Title: COX1 – Cytochrome c oxidase subunit 1, Saccharomyces cerevisiae

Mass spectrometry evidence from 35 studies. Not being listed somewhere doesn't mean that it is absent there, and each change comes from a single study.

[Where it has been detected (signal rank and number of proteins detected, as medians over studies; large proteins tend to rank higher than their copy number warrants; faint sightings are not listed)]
- meiotic cells [rank 800 of 2600 (1 study)]
- colonies [rank 1000 of 2500 (1 study)]
- cultured cells [rank 1600 of 3700 (23 studies, middle half 1200 to 2100)]

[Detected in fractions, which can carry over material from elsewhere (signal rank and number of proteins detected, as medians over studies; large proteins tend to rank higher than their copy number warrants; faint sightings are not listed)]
- cultured cells, mitochondria [rank 160 of 2600 (5 studies, 84 to 460)]
- cultured cells, 3,000 g pellet [rank 410 of 3900 (1 study)]
- cultured cells, 1,000 g pellet [rank 410 of 3900 (1 study)]
- cultured cells, 6,000 g pellet [rank 870 of 4000 (1 study)]
- cultured cells, nucleus [rank 850 of 3300 (1 study)]

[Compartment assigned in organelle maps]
- mitochondrion [yeast cells]

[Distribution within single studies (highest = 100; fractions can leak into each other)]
- fractions of cultured cells: 3,000 g pellet 100, 1,000 g pellet 84, 6,000 g pellet 33

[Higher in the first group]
- diploid wine yeast Saccharomyces cerevisiae cultures grown in the glycerol evolution medium (glycerol, phenylalanine, threonine); glycerol-evolved clones vs parental strain, grown in the glycerol evolution medium: 2.6x (n=3)
- Saccharomyces cerevisiae BY4741 rrp6 deletion cells vs Saccharomyces cerevisiae BY4741 wild-type cells; rrp6 deletion vs wild type, both naive: quantified only in rrp6 naive (n=4)
- Saccharomyces cerevisiae cells; ethanol vs glucose as carbon source, wild type: 1.9x (n=4)
- whole cells of Saccharomyces cerevisiae strain BY4741; oleate vs glucose as carbon source: 2.4x (n=4)
- mitochondria isolated from Saccharomyces cerevisiae YPH499 cells; 37 °C vs 23 °C in wild type: 1.7x (n=4)

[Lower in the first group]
- Saccharomyces cerevisiae cells grown in synthetic complete glucose medium; ups1Δ vs wild type: 1.9x (n=4)

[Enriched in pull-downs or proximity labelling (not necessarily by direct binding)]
- Protein A affinity purifications from Saccharomyces cerevisiae mitochondria; Mic60-PA pull-down vs untagged wild-type control: 8.9x (n=4)
- anti-HA immunoprecipitates from isolated mitochondria of Saccharomyces cerevisiae; Aim11-HA pull-down vs empty vector: quantified only in Aim11-HA (n=2)